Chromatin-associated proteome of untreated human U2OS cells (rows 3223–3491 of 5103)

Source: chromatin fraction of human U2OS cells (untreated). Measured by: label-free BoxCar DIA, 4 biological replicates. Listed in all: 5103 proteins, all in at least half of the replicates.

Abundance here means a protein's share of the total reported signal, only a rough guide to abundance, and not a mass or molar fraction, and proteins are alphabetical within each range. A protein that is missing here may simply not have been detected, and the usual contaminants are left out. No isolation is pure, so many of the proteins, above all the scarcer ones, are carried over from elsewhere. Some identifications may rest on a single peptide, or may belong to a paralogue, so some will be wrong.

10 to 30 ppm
• Tyrosine-protein kinase ABL1 (ABL1/ABL2)	usual location: cytoplasm and cytoskeleton
• Acyl-CoA-binding domain-containing protein 5 (ACBD5)	usual location: peroxisome
• Activin receptor type-1 (ACVR1)	usual location: membrane
• Adipose-secreted signaling protein (ADISSP)	usual location: secreted
• Axin interactor, dorsalization-associated protein (AIDA)
• A-kinase anchor protein 12 (AKAP12)	usual location: cytoplasm and cell cortex
• CD166 antigen (ALCAM)	usual location: cell membrane and cell projection
• Fructose-bisphosphate aldolase C (ALDOC)
• Chitobiosyldiphosphodolichol beta-mannosyltransferase (ALG1)	usual location: endoplasmic reticulum
• Angiomotin-like protein 1 (AMOTL1)	usual location: cell junction and tight junction
• Angiomotin-like protein 2 (AMOTL2)	usual location: recycling endosome and cytoplasm
• Rabankyrin-5 (ANKFY1)	usual location: cytoplasm and endosome membrane
• Ankyrin repeat domain-containing protein 17 (ANKRD17/ANKHD1)	usual location: cytoplasm and nucleus
• Rho GTPase-activating protein 35 (ARHGAP35)	usual location: cytoplasm and cytoskeleton
• Sarcoplasmic/endoplasmic reticulum calcium ATPase 2 (ATP2A2)	usual location: endoplasmic reticulum and sarcoplasmic reticulum membrane
• ATP synthase F(0) complex subunit k, mitochondrial (ATP5MK)	usual location: mitochondrion
• ATP synthase peripheral stalk subunit OSCP, mitochondrial (ATP5PO)	usual location: mitochondrion
• Vesicle transport protein SEC20 (BNIP1)	usual location: endoplasmic reticulum and mitochondrion
• F-box/WD repeat-containing protein 1A (BTRC)	usual location: cytoplasm and nucleus
• eIF5-mimic protein 1 (BZW2)	usual location: cytoplasm
• UPF0488 protein C8orf33 (C8orf33)
• Caveolae-associated protein 2 (CAVIN2)	usual location: cytoplasm and cytosol
• Coiled-coil domain-containing protein 174 (CCDC174)	usual location: nucleus
• Coiled-coil domain-containing protein 85C (CCDC85C)	usual location: cell junction and tight junction
• CCN family member 2 (CCN2)	usual location: secreted and extracellular space
• G2/mitotic-specific cyclin-B2 (CCNB2)
• Cyclin-T2 (CCNT2)	usual location: cytoplasm and perinuclear region
• Cyclin-dependent kinase 2-associated protein 1 (CDK2AP1/CDK2AP2)	usual location: nucleus and chromosome
• CDK5 regulatory subunit-associated protein 2 (CDK5RAP2)	usual location: cytoplasm and cytoskeleton
• CDK5 regulatory subunit-associated protein 3 (CDK5RAP3)	usual location: endoplasmic reticulum and cytoplasm
• CCAAT/enhancer-binding protein beta (CEBPB)	usual location: nucleus and cytoplasm
• Centrosomal protein of 135 kDa (CEP135)	usual location: cytoplasm and cytoskeleton
• Cytoskeleton-associated protein 2 (CKAP2)	usual location: cytoplasm and cytoskeleton
• Creatine kinase U-type, mitochondrial (CKMT1A)	usual location: mitochondrion
• Circadian locomoter output cycles protein kaput (CLOCK)	usual location: nucleus and cytoplasm
• Clathrin light chain B (CLTB)	usual location: cytoplasmic vesicle membrane and membrane
• Clusterin (CLU)	usual location: secreted and cytoplasm
• Protein cornichon homolog 4 (CNIH4)	usual location: membrane and endoplasmic reticulum
• CCR4-NOT transcription complex subunit 6-like (CNOT6L/CNOT6)	usual location: cytoplasm and nucleus
• Coatomer subunit gamma-1 (COPG1)	usual location: cytoplasm and Golgi
• COP9 signalosome complex subunit 5 (COPS5)	usual location: cytoplasm and cytosol
• Atypical kinase COQ8A, mitochondrial (COQ8A)	usual location: mitochondrion
• Tyrosine-protein kinase CSK (CSK)	usual location: cytoplasm and cell membrane
• Cathepsin Z (CTSZ)	usual location: lysosome
• Disheveled-associated activator of morphogenesis 1 (DAAM1)	usual location: cytoplasm and cytoskeleton
• Deoxyribose-phosphate aldolase (DERA)	usual location: cytoplasm and cytoplasmic granule
• Protein diaphanous homolog 2 (DIAPH2)	usual location: cytoplasm and cytosol
• DnaJ homolog subfamily B member 2 (DNAJB2)	usual location: cytoplasm and nucleus
• DnaJ homolog subfamily C member 21 (DNAJC21)	usual location: cytoplasm and nucleus
• Dedicator of cytokinesis protein 9 (DOCK9)	usual location: endomembrane system
• Zinc finger protein neuro-d4 (DPF1)	usual location: cytoplasm and nucleus
• Sister chromatid cohesion protein DCC1 (DSCC1)	usual location: nucleus
• Destrin (DSTN)
• Segment polarity protein dishevelled homolog DVL-1 (DVL1)	usual location: cell membrane and cytoplasm
• Ethylmalonyl-CoA decarboxylase (ECHDC1)	usual location: cytoplasm and cytosol
• Enoyl-CoA delta isomerase 1, mitochondrial (ECI1)	usual location: mitochondrion
• Proteasome adapter and scaffold protein ECM29 (ECPAS)	usual location: endoplasmic reticulum and endosome
• Peroxisomal bifunctional enzyme (EHHADH)	usual location: peroxisome
• Etoposide-induced protein 2.4 homolog (EI24)	usual location: nucleus and cytoplasm
• Echinoderm microtubule-associated protein-like 3 (EML3)	usual location: cytoplasm and cytoskeleton
• BRCA2-interacting transcriptional repressor EMSY (EMSY)	usual location: nucleus
• EPM2A-interacting protein 1 (EPM2AIP1)	usual location: endoplasmic reticulum
• N-acetyltransferase ESCO1 (ESCO1)	usual location: nucleus and chromosome
• Nuclease EXOG, mitochondrial (EXOG)	usual location: mitochondrion
• Glycosaminoglycan xylosylkinase (FAM20B)	usual location: Golgi
• FERM, ARHGEF and pleckstrin domain-containing protein 2 (FARP2)
• Isoform of Q9HCM7, Fibrosin-1-like protein (FBRSL1)
• F-box only protein 46 (FBXO46)
• F-box/WD repeat-containing protein 7 (FBXW7)	usual location: nucleus and nucleoplasm
• Flotillin-2 (FLOT2)	usual location: cell membrane and membrane
• Fibronectin type-III domain-containing protein 3A (FNDC3A)	usual location: Golgi
• Forkhead box protein K2 (FOXK2)	usual location: nucleus and cytoplasm
• N-acetylgalactosaminyltransferase 7 (GALNT7)	usual location: Golgi
• GTPase-activating protein and VPS9 domain-containing protein 1 (GAPVD1)	usual location: membrane and endosome
• Glucose-induced degradation protein 8 homolog (GID8)	usual location: cytoplasm and nucleus
• DNA replication complex GINS protein PSF1 (GINS1)	usual location: nucleus and chromosome
• DNA replication complex GINS protein SLD5 (GINS4)	usual location: nucleus and chromosome
• Beta-galactosidase (GLB1)	usual location: lysosome and cytoplasm
• Lactoylglutathione lyase (GLO1)
• Guanine nucleotide-binding protein G(I)/G(S)/G(O) subunit gamma-10 (GNG10/DNAJC25)	usual location: cell membrane
• Golgin subfamily A member 2 (GOLGA2)	usual location: Golgi and endoplasmic reticulum
• Beta-adrenergic receptor kinase 1 (GRK2)	usual location: cytoplasm and cell membrane
• G protein-coupled receptor kinase 6 (GRK6)	usual location: membrane
• Glutathione S-transferase omega-1 (GSTO1)	usual location: cytoplasm and cytosol
• Hyaluronan and proteoglycan link protein 1 (HAPLN1)	usual location: secreted and extracellular space
• Histone acetyltransferase type B catalytic subunit (HAT1)	usual location: nucleus and mitochondrion
• Hepatoma-derived growth factor-related protein 2 (HDGFL2)	usual location: nucleus and cytoplasm
• 3'-5' exoribonuclease HELZ2 (HELZ2)	usual location: cytoplasm
• Hyaluronan mediated motility receptor (HMMR/ORC3)	usual location: cell surface and cytoplasm
• Heme oxygenase 1 (HMOX1)	usual location: endoplasmic reticulum
• Immunoglobulin-binding protein 1 (IGBP1)	usual location: cytoplasm
• Interferon regulatory factor 2 (IRF2)	usual location: nucleus
• Interferon regulatory factor 2-binding protein 1 (IRF2BP1)	usual location: nucleus
• Interferon regulatory factor 3 (IRF3)	usual location: cytoplasm and nucleus
• Isovaleryl-CoA dehydrogenase, mitochondrial (IVD)	usual location: mitochondrion
• Jerky protein homolog (JRK)	usual location: nucleus
• Transcription factor Jun (JUN)	usual location: nucleus
• BTB/POZ domain-containing protein KCTD1 (KCTD1)	usual location: nucleus
• BTB/POZ domain-containing protein KCTD15 (KCTD15)	usual location: nucleus
• Lysine-specific demethylase 4D (KDM4D)	usual location: nucleus
• Sickle tail protein homolog (KIAA1217)	usual location: cytoplasm and cytoskeleton
• Kelch-like protein 15 (KLHL15)	usual location: nucleus
• Inactive histone-lysine N-methyltransferase 2E (KMT2E/SETD5)	usual location: chromosome and cytoplasm
• Lysocardiolipin acyltransferase 1 (LCLAT1)	usual location: endoplasmic reticulum
• Leucine-rich repeat-containing protein 47 (LRRC47)
• Leucine-rich repeat-containing protein 57 (LRRC57)	usual location: membrane
• E3 ubiquitin-protein transferase MAEA (MAEA)	usual location: cytoplasm and nucleus
• Melanoma-associated antigen D1 (MAGED1)	usual location: cytoplasm and cell membrane
• m-AAA protease-interacting protein 1, mitochondrial (MAIP1)	usual location: mitochondrion
• Dual specificity mitogen-activated protein kinase kinase 3 (MAP2K3)
• Matrilin-2 (MATN2)	usual location: secreted
• Methyl-CpG-binding domain protein 4 (MBD4)	usual location: nucleus
• MTOR-associated protein MEAK7 (MEAK7)	usual location: membrane and cytoplasm
• Mediator of RNA polymerase II transcription subunit 15 (MED15)	usual location: cytoplasm and nucleus
• Mediator of RNA polymerase II transcription subunit 20 (MED20)	usual location: nucleus
• Mediator of RNA polymerase II transcription subunit 28 (MED28)	usual location: nucleus and cytoplasm
• Protein MEMO1 (MEMO1)
• Histidine protein methyltransferase 1 homolog (METTL18)	usual location: cytoplasm and cytosol
• Protein AF-10 (MLLT10)	usual location: nucleus
• Large ribosomal subunit protein uL16m (MRPL16)	usual location: mitochondrion
• Small ribosomal subunit protein uS17m (MRPS17)	usual location: mitochondrion
• Small ribosomal subunit protein bS6m (MRPS6)	usual location: mitochondrion
• Serine/threonine-protein kinase mTOR (MTOR)	usual location: lysosome and endoplasmic reticulum
• Poly(A) RNA polymerase, mitochondrial (MTPAP)	usual location: cytoplasm and mitochondrion
• Metaxin-3 (MTX3)	usual location: mitochondrion
• Myb-related protein B (MYBL2)	usual location: nucleus
• Myosin-2 (MYH2)	usual location: cytoplasm and myofibril
• Unconventional myosin-VI (MYO6)	usual location: Golgi and nucleus
• Myoferlin (MYOF)	usual location: cell membrane and nucleus
• NGFI-A-binding protein 1 (NAB1/NAB2)	usual location: nucleus
• Nascent polypeptide-associated complex subunit alpha, muscle-specific form (NACA)	usual location: cytoplasm and nucleus
• NAD(P)H-hydrate epimerase (NAXE)	usual location: mitochondrion and secreted
• Acyl carrier protein, mitochondrial (NDUFAB1)	usual location: mitochondrion
• NADH dehydrogenase [ubiquinone] 1 beta subcomplex subunit 5, mitochondrial (NDUFB5)	usual location: mitochondrion
• E3 ubiquitin-protein ligase NEDD4-like (NEDD4L)	usual location: cytoplasm and Golgi
• Nuclear factor 1 A-type (NFIA/NFIX)	usual location: nucleus
• Peptide-N(4)-(N-acetyl-beta-glucosaminyl)asparagine amidase (NGLY1)	usual location: cytoplasm
• U3 small nucleolar RNA-associated protein NOL7 (NOL7)	usual location: nucleus and nucleolus
• Neurogenic locus notch homolog protein 2 (NOTCH2)	usual location: cell membrane and nucleus
• Protein NPAT (NPAT)	usual location: nucleus and cajal body
• Nucleobindin-1 (NUCB1)	usual location: Golgi and cytoplasm
• NudC domain-containing protein 1 (NUDCD1)	usual location: cytoplasm and nucleus
• FMR1-interacting protein NUFIP1 (NUFIP1)	usual location: nucleus
• Occludin (OCLN)	usual location: cell membrane and cell junction
• Outer dense fiber protein 2 (ODF2)	usual location: cytoplasm and cytoskeleton
• Olfactory receptor 56A1 (OR56A1)	usual location: cell membrane
• Oxysterol-binding protein-related protein 8 (OSBPL8)	usual location: endoplasmic reticulum and nucleus
• Protein mono-ADP-ribosyltransferase PARP10 (PARP10)	usual location: nucleus and nucleolus
• Protein mono-ADP-ribosyltransferase PARP9 (PARP9)	usual location: cytoplasm and cytosol
• InaD-like protein (PATJ)	usual location: cell junction and tight junction
• Protein PAT1 homolog 1 (PATL1)	usual location: cytoplasm and p-body
• Pre-B-cell leukemia transcription factor-interacting protein 1 (PBXIP1)	usual location: cytoplasm and cytoskeleton
• Polycomb group RING finger protein 5 (PCGF5)	usual location: nucleus and nucleoplasm
• Phosphatidylethanolamine-binding protein 1 (PEBP1)	usual location: cytoplasm
• Protein pelota homolog (PELO)	usual location: cytoplasm
• Peroxisomal membrane protein PEX14 (PEX14)	usual location: peroxisome
• Profilin-2 (PFN2)	usual location: cytoplasm and cytoskeleton
• Phosphorylated adapter RNA export protein (PHAX)	usual location: nucleus and nucleoplasm
• D-3-phosphoglycerate dehydrogenase (PHGDH)
• Phosphatidylinositol 5-phosphate 4-kinase type-2 gamma (PIP4K2C)	usual location: endoplasmic reticulum and cytoplasm
• Urokinase plasminogen activator surface receptor (PLAUR)	usual location: cell membrane and cell projection
• Pleckstrin homology domain-containing family A member 7 (PLEKHA7)	usual location: cell junction and adherens junction
• DNA polymerase delta subunit 3 (POLD3)	usual location: cytoplasm and nucleus
• DNA polymerase epsilon subunit 2 (POLE2)	usual location: nucleus
• DNA-directed RNA polymerase I subunit RPA43 (POLR1F)	usual location: nucleus and nucleolus
• DNA-directed RNA polymerase III subunit RPC7 (POLR3G)	usual location: nucleus and cytoplasm
• DNA-directed RNA polymerase III subunit RPC10 (POLR3K)	usual location: nucleus
• Inorganic pyrophosphatase 2, mitochondrial (PPA2)	usual location: mitochondrion
• Peptidyl-prolyl cis-trans isomerase D (PPID)	usual location: cytoplasm and nucleus
• Neurabin-1 (PPP1R9A)	usual location: cytoplasm and cytoskeleton
• Serine/threonine-protein phosphatase 2A 56 kDa regulatory subunit delta isoform (PPP2R5D)	usual location: cytoplasm and nucleus
• Serine/threonine-protein phosphatase 4 regulatory subunit 3A (PPP4R3A)	usual location: cytoplasm and cytoskeleton
• Serine/threonine-protein phosphatase 5 (PPP5C)	usual location: nucleus and cytoplasm
• Serine/threonine-protein phosphatase 6 regulatory subunit 3 (PPP6R3)	usual location: cytoplasm and nucleus
• Thioredoxin-dependent peroxide reductase, mitochondrial (PRDX3)	usual location: mitochondrion and cytoplasm
• Serine/threonine-protein kinase D3 (PRKD3/PRKD1/PRKD2)	usual location: cytoplasm and membrane
• Mitochondrial ribonuclease P catalytic subunit (PRORP)	usual location: mitochondrion
• Presenilin-1 (PSEN1)	usual location: endoplasmic reticulum and Golgi
• Proteasome subunit alpha type-2 (PSMA2)	usual location: cytoplasm and nucleus
• Proteasome subunit beta type-3 (PSMB3)	usual location: cytoplasm and nucleus
• Pituitary tumor-transforming gene 1 protein-interacting protein (PTTG1IP)	usual location: membrane and cytoplasm
• Poliovirus receptor (PVR)	usual location: cell membrane and secreted
• PWWP domain-containing protein 2A (PWWP2A)	usual location: nucleus
• PWWP domain-containing DNA repair factor 3A (PWWP3A)	usual location: nucleus
• Glutaminyl-peptide cyclotransferase-like protein (QPCTL)	usual location: Golgi
• Ras-related protein Rap-1A (RAP1A)	usual location: cell membrane and cytoplasm
• DNA endonuclease RBBP8 (RBBP8)	usual location: nucleus and chromosome
• RNA-binding protein 12 (RBM12)	usual location: nucleus
• Rabenosyn-5 (RBSN)	usual location: cell membrane and early endosome membrane
• Retinol dehydrogenase 14 (RDH14)
• Receptor expression-enhancing protein 2 (REEP2)	usual location: membrane
• Protein RER1 (RER1)	usual location: Golgi
• RE1-silencing transcription factor (REST)	usual location: nucleus and cytoplasm
• Rho-related GTP-binding protein RhoF (RHOF)	usual location: cell membrane and cytoplasm
• Regulator of microtubule dynamics protein 3 (RMDN3)	usual location: mitochondrion and cytoplasm
• Required for meiotic nuclear division protein 1 homolog (RMND1)	usual location: mitochondrion
• E3 ubiquitin-protein ligase RNF138 (RNF138)	usual location: chromosome
• Reactive oxygen species modulator 1 (ROMO1)	usual location: mitochondrion
• Ribonuclease P protein subunit p38 (RPP38)	usual location: nucleus and nucleolus
• Active regulator of SIRT1 (RPS19BP1)	usual location: nucleus and nucleolus
• Small ribosomal subunit protein eS28 (RPS28)	usual location: cytoplasm and cytosol
• Regulatory-associated protein of mTOR (RPTOR)	usual location: lysosome and cytoplasm
• Ras-related protein R-Ras2 (RRAS2)	usual location: cell membrane and Golgi
• Phosphatidylinositol-3-phosphatase SAC1 (SACM1L)	usual location: endoplasmic reticulum and Golgi
• DNA-binding protein SATB2 (SATB2)	usual location: nucleus
• Myotubularin-related protein 5 (SBF1)	usual location: cytoplasm and perinuclear region
• Sex comb on midleg-like protein 2 (SCML2)	usual location: nucleus
• Protein SCO1 homolog, mitochondrial (SCO1)	usual location: mitochondrion
• Protein transport protein Sec24D (SEC24D)	usual location: cytoplasmic vesicle and copii-coated vesicle membrane
• Probable helicase senataxin (SETX)	usual location: nucleus and nucleoplasm
• Scm-like with four MBT domains protein 1 (SFMBT1)	usual location: nucleus
• SHC SH2 domain-binding protein 1 (SHCBP1)	usual location: midbody and cytoplasm
• Solute carrier family 12 member 7 (SLC12A7)	usual location: cell membrane
• Mitochondrial adenyl nucleotide antiporter SLC25A24 (SLC25A24)	usual location: mitochondrion
• Telomerase-binding protein EST1A (SMG6)	usual location: nucleus and nucleolus
• Survival of motor neuron-related-splicing factor 30 (SMNDC1)	usual location: nucleus and cajal body
• E3 ubiquitin-protein ligase SMURF2 (SMURF2)	usual location: nucleus and cytoplasm
• U11/U12 small nuclear ribonucleoprotein 35 kDa protein (SNRNP35)	usual location: nucleus
• SPRY domain-containing protein 4 (SPRYD4)
• Lupus La protein (SSB)	usual location: nucleus
• Translocon-associated protein subunit gamma (SSR3)	usual location: endoplasmic reticulum
• AMSH-like protease (STAMBPL1)
• Serine/threonine-protein kinase 35 (STK35)	usual location: nucleus and nucleolus
• Syntaxin-8 (STX8)	usual location: membrane
• Syntaxin-binding protein 2 (STXBP2)
• Transcriptional adapter 1 (TADA1)	usual location: nucleus
• Transcriptional adapter 2-alpha (TADA2A)	usual location: nucleus and chromosome
• TATA box-binding protein-associated factor RNA polymerase I subunit A (TAF1A)	usual location: nucleus and nucleolus
• Transcription initiation factor TFIID subunit 3 (TAF3)	usual location: nucleus
• TBC1 domain family member 24 (TBC1D24)	usual location: cell membrane and cytoplasm
• Tubulin-folding cofactor B (TBCB)	usual location: cytoplasm and cytoskeleton
• FAST kinase domain-containing protein 4 (TBRG4)	usual location: mitochondrion
• T-box transcription factor TBX1 (TBX1)	usual location: nucleus
• Tudor domain-containing protein 3 (TDRD3)	usual location: cytoplasm and nucleus
• Terminal nucleotidyltransferase 4B (TENT4B)	usual location: nucleus and nucleolus
• Tight junction-associated protein 1 (TJAP1)	usual location: Golgi and cell junction
• Transmembrane emp24 domain-containing protein 5 (TMED5)	usual location: endoplasmic reticulum and Golgi
• Transmembrane protein 11, mitochondrial (TMEM11)	usual location: mitochondrion
• Tenascin (TNC)	usual location: secreted and extracellular space
• Trinucleotide repeat-containing gene 18 protein (TNRC18)
• Tensin-2 (TNS2/TNS3/TNS1)	usual location: cell junction and focal adhesion
• E3 ubiquitin-protein ligase TRIM32 (TRIM32)	usual location: cytoplasm and mitochondrion
• E3 ubiquitin-protein ligase TRIM38 (TRIM38)	usual location: cytoplasm
• Translin-associated protein X (TSNAX)	usual location: cytoplasm and perinuclear region
• Ubiquitin-conjugating enzyme E2 C (UBE2C)
• Upstream-binding protein 1 (UBP1)	usual location: nucleus
• E3 ubiquitin-protein ligase UBR4 (UBR4)	usual location: cytoplasm and cytoskeleton
• Protein unc-13 homolog D (UNC13D)	usual location: cytoplasm and membrane
• Regulator of nonsense transcripts 3B (UPF3B)	usual location: nucleus and cytoplasm
• Ubiquitin carboxyl-terminal hydrolase 11 (USP11)	usual location: nucleus and cytoplasm
• Ubiquitin carboxyl-terminal hydrolase 9X (USP9X)	usual location: cytoplasm and cytosol
• Vesicle-associated membrane protein 7 (VAMP7)	usual location: cytoplasmic vesicle and secretory vesicle membrane
• Vacuolar protein sorting-associated protein 29 (VPS29)	usual location: cytoplasm and membrane
• Vacuolar protein-sorting-associated protein 36 (VPS36)	usual location: cytoplasm and endosome
• Vacuolar protein sorting-associated protein 52 homolog (VPS52)	usual location: Golgi and endosome membrane
• Vacuolar protein sorting-associated protein 53 homolog (VPS53)	usual location: Golgi and endosome membrane
• Putative WAS protein family homolog 3 (WASH3P/WASH2P)	usual location: early endosome and early endosome membrane
• Methylosome protein WDR77 (WDR77)	usual location: nucleus and cytoplasm
• Solute carrier family 53 member 1 (XPR1)	usual location: cell membrane
• Zinc finger BED domain-containing protein 4 (ZBED4)	usual location: nucleus and cytoplasm
• Zinc finger and BTB domain-containing protein 34 (ZBTB34)	usual location: nucleus
• Zinc finger and BTB domain-containing protein 7A (ZBTB7A)	usual location: nucleus
• Zinc finger protein 131 (ZNF131)	usual location: nucleus
• Zinc finger protein 330 (ZNF330)	usual location: nucleus and nucleolus
• Zinc finger protein 574 (ZNF574)	usual location: nucleus
• Cytoplasmic 60S subunit biogenesis factor ZNF622 (ZNF622)	usual location: cytoplasm and nucleus
• Zinc finger protein 646 (ZNF646)	usual location: nucleus
• Box C/D snoRNA protein 1 (ZNHIT6)
• U2 small nuclear ribonucleoprotein auxiliary factor 35 kDa subunit-related protein 1 (ZRSR2P1/ZRSR2)	usual location: nucleus